Title: Schizosaccharomyces pombe gsa1 (Glutathione synthetase large chain)

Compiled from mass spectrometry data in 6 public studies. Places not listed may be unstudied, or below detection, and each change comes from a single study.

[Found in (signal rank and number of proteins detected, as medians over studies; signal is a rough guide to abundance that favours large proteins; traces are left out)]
- cultured cells | no. 570 of 1800 (4 studies, 420 to 650)

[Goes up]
- phosphate-free medium for 8 h vs before starvation, in Schizosaccharomyces pombe whole-cell lysates: 1.4x
- phosphate-free medium for 12 h vs before starvation, in Schizosaccharomyces pombe whole-cell lysates: 1.4x
- phosphate-free medium for 24 h vs before starvation, in Schizosaccharomyces pombe whole-cell lysates: 1.4x
- phosphate starvation for 12 h vs phosphate-replete medium, in culture medium of Schizosaccharomyces pombe cells grown in defined synthetic medium for 12 h: 5.5x (n=3)